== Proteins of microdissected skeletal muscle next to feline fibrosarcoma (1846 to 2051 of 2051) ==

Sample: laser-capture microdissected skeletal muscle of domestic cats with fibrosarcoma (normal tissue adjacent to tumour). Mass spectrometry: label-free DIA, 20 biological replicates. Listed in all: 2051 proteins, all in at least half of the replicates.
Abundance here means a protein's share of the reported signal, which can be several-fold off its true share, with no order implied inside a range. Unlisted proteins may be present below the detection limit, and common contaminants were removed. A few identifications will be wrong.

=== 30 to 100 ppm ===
gene,description
A0A2I2UHE3,BAAT/Acyl-CoA thioester hydrolase C-terminal domain-containing protein
A0A5F5XUZ7,WH2 domain-containing protein
ACOT9,Acyl-CoA thioesterase 9
AEBP1,AE binding protein 1
AKAP12,A-kinase anchoring protein 12
ALYREF,Aly/REF export factor
AP2M1,AP-2 complex subunit mu
APOB,Apolipoprotein B
ARHGAP1,Rho GTPase activating protein 1
ARHGAP17,Rho GTPase activating protein 17
ATG9A,Autophagy-related protein 9
BLVRA,Biliverdin reductase A
C1QB,Complement C1q B chain
CACYBP,Calcyclin-binding protein
CAP1,Adenylyl cyclase-associated protein
CC2D1A,Coiled-coil and C2 domain containing 1A
CKAP4,Cytoskeleton associated protein 4
COPA,Coatomer subunit alpha
CREB1,cAMP responsive element binding protein 1
CTNND1,Catenin delta 1
DBNL,Drebrin like
DNAJC10,DnaJ homolog subfamily C member 10
DNAJC7,DnaJ heat shock protein family (Hsp40) member C7
DNM2,dynamin GTPase
DSG1,Desmoglein 1
EEA1,Early endosome antigen 1
EIF4A3,RNA helicase
ENOPH1,Enolase-phosphatase E1
ERAP1,Aminopeptidase
ERO1A,Endoplasmic reticulum oxidoreductase 1 alpha
ETF1,Eukaryotic peptide chain release factor subunit 1
EZR,Ezrin
F2,Prothrombin
FAM151B,Family with sequence similarity 151 member B
FBL,Fibrillarin
FMNL1,Formin like 1
GCLC,Glutamate--cysteine ligase
GMPS,GMP synthase (glutamine-hydrolyzing)
GNAQ,G protein subunit alpha q
GOLGA4,Golgin A4
HINT2,Histidine triad nucleotide binding protein 2
HNRNPL,Heteroous nuclear ribonucleoprotein L
ITIH3,Inter-alpha-trypsin inhibitor heavy chain 3
JUP,Junction plakoglobin
KCTD12,Potassium channel tetramerization domain containing 12
MAP1B,Microtubule associated protein 1B
MAT2B,Methionine adenosyltransferase 2 subunit beta
MBNL1,Muscleblind like splicing regulator 1
MESD,LRP chaperone MESD
MFAP4,Microfibril associated protein 4
MFGE8,Milk fat globule EGF and factor V/VIII domain containing
MPDU1,Mannose-P-dolichol utilization defect 1 protein
MYH9,Myosin heavy chain 9
NMNAT1,Nicotinamide-nucleotide adenylyltransferase
NRBP1,Nuclear receptor binding protein 1
NUDCD1,NudC domain-containing protein 1
OSGEP,tRNA N6-adenosine threonylcarbamoyltransferase
PCYT1A,choline-phosphate cytidylyltransferase
PDCD11,Programmed cell death 11
PDXK,Pyridoxal kinase
PGM3,Phosphoacetylglucosamine mutase
PITRM1,Pitrilysin metalloproteinase 1
PLA1A,Phospholipase A1 member A
PON1,Paraoxonase
PPIA,Peptidyl-prolyl cis-trans isomerase A
PPIB,Peptidyl-prolyl cis-trans isomerase
PPL,Periplakin
PSME1,Proteasome activator subunit 1
RAB12,"RAB12, member RAS onco family"
RCN1,Reticulocalbin 1
RRAS2,RAS related 2
SCARB2,Scavenger receptor class B member 2
SEPTIN2,Septin
SIDT2,Transgelin
SIRT2,Sirtuin 2
SNX6,Sorting nexin 6
TBCC,Tubulin folding cofactor C
TCEA1,Transcription elongation factor
TGFBI,Transforming growth factor beta induced
UBQLN1,Ubiquilin 1
VPS18,Vacuolar protein sorting-associated protein 18 homolog
WARS1,"Tryptophan--tRNA ligase, cytoplasmic"

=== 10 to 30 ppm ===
symbol,protein name
A0A2I2U679,Galectin-3-binding protein
AASDHPPT,L-aminoadipate-semialdehyde dehydrogenase-phosphopantetheinyl transferase
ABCD3,ATP binding cassette subfamily D member 3
ACIN1,Apoptotic chromatin condensation inducer 1
ACOX3,Acyl-coenzyme A oxidase
AGRN,Agrin
ANXA3,Annexin
AP1B1,AP complex subunit beta
ARCN1,Coatomer subunit delta
ARID1B,AT-rich interaction domain 1B
ASNS,Asparagine synthetase [glutamine-hydrolyzing]
ATP6V1A,H(+)-transporting two-sector ATPase
C5,Complement C5
C9,Complement C9
CBFB,Core-binding factor subunit beta
CCAR1,Cell division cycle and apoptosis regulator 1
CD44,CD44 antigen
CLIC1,Chloride intracellular channel protein
CLTA,Clathrin light chain
CLUH,Clustered mitochondria protein homolog
CNOT3,CCR4-NOT transcription complex subunit 3
CNP,"2',3'-cyclic-nucleotide 3'-phosphodiesterase"
COL12A1,Collagen type XII alpha 1 chain
COMMD4,COMM domain containing 4
COPG1,Coatomer subunit gamma
CYFIP1,Cytoplasmic FMR1-interacting protein
DENND6A,DENN domain containing 6A
DHX9,RNA helicase
DNAJC13,DnaJ heat shock protein family (Hsp40) member C13
DYNC1LI2,Dynein light intermediate chain
EFHD2,EF-hand domain family member D2
EIF2B1,Translation initiation factor eIF-2B subunit alpha
EPS15,Epidermal growth factor receptor pathway substrate 15
EVPL,Envoplakin
EXOC4,Exocyst complex component Sec8
FAM114A2,Family with sequence similarity 114 member A2
FAM136A,Protein FAM136A
FASN,Fatty acid synthase
FSCN1,Fascin actin-bundling protein 1
GATD1,Glutamine amidotransferase class 1 domain containing 1
GBF1,Golgi brefeldin A resistant guanine nucleotide exchange factor 1
GMFB,Glia maturation factor
GRPEL1,GrpE protein homolog
GUSB,Beta-glucuronidase
HEBP1,Heme binding protein 1
HNRNPF,Heteroous nuclear ribonucleoprotein F
IFI44,Interferon induced protein 44
ILF2,Interleukin enhancer binding factor 2
ILKAP,ILK associated serine/threonine phosphatase
INPP4A,"phosphatidylinositol-3,4-bisphosphate 4-phosphatase"
INPPL1,"Phosphatidylinositol 3,4,5-trisphosphate 5-phosphatase 2"
ITIH1,Inter-alpha-trypsin inhibitor heavy chain 1
KHDRBS1,"KH RNA binding domain containing, signal transduction associated 1"
KLKB1,Kallikrein B1
LBP,Lipopolysaccharide-binding protein
LCP1,Lymphocyte cytosolic protein 1
LIMS1,LIM and senescent cell antigen-like-containing domain protein
LMAN1,"Lectin, mannose binding 1"
LOC101093429,PrdX deacylase domain-containing protein 1
LRRC40,Leucine rich repeat containing 40
M3X335,Non-histone chromosomal protein HMG-17
M3XG22,Ig-like domain-containing protein
MARCKS,Myristoylated alanine rich protein kinase C substrate
MRC2,Mannose receptor C type 2
N6AMT1,N-6 adenine-specific DNA methyltransferase 1
NCAPH,Condensin complex subunit 2
NDE1,NudE neurodevelopment protein 1
NENF,Neudesin neurotrophic factor
NES,Nestin
NIBAN2,Niban apoptosis regulator 2
NUCKS1,Nuclear casein kinase and cyclin dependent kinase substrate 1
NUDC,Nuclear migration protein nudC
OTUD6B,ubiquitinyl hydrolase 1
PDCL3,Phosducin like 3
PFDN5,Prefoldin subunit 5
PGGT1B,Geranylgeranyl transferase type-1 subunit beta
PIP4K2A,Phosphatidylinositol-5-phosphate 4-kinase type 2 alpha
PLS3,Plastin 3
PLXNA1,Plexin A1
POSTN,Periostin
PRPF19,Pre-mRNA-processing factor 19
PSME2,Proteasome activator subunit 2
PSPC1,Paraspeckle component 1
PTBP1,Polypyrimidine tract-binding protein 1
QKI,KH domain-containing RNA-binding protein QKI
RBM17,Splicing factor 45
RILPL1,Rab interacting lysosomal protein like 1
SAFB,Scaffold attachment factor B
SAMHD1,Deoxynucleoside triphosphate triphosphohydrolase SAMHD1
SEC31A,"SEC31 homolog A, COPII coat complex component"
SEPTIN9,Septin 9
SF3B2,Splicing factor 3b subunit 2
SLC25A6,ADP/ATP translocase
SNU13,Ribonucloprotein
SPCS2,Signal peptidase complex subunit 2
SRM,Spermidine synthase
SRP72,Signal recognition particle subunit SRP72
STAT1,Signal transducer and activator of transcription
TARDBP,TAR DNA-binding protein 43
TMEM167A,Protein kish
TMPO,Thymopoietin
TNKS1BP1,FACT complex subunit SSRP1
TOR1AIP2,Torsin 1A interacting protein 2
TRIM28,Tripartite motif containing 28
TRIM47,Tripartite motif containing 47
TRIR,Telomerase RNA component interacting RNase
TSN,Translin
TUBG1,Tubulin gamma chain
TWF1,Twinfilin actin binding protein 1
TXNDC5,protein disulfide-isomerase
UROD,Uroporphyrinogen decarboxylase
WNK1,non-specific serine/threonine protein kinase
YARS2,Tyrosine--tRNA ligase
YWHAH,Tyrosine 3-monooxygenase/tryptophan 5-monooxygenase activation protein eta

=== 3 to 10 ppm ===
gene,protein name
AK4,"Adenylate kinase 4, mitochondrial"
CMA1,Chymase 1
DCLK1,Doublecortin like kinase 1
FLAI-K,Ig-like domain-containing protein
GFPT1,glutamine--fructose-6-phosphate transaminase (isomerizing)
ICAM1,Intercellular adhesion molecule 1
MBP,Myelin basic protein
PAFAH1B3,Platelet activating factor acetylhydrolase 1b catalytic subunit 3
SDF2,Stromal cell derived factor 2
TXNDC9,Thioredoxin domain containing 9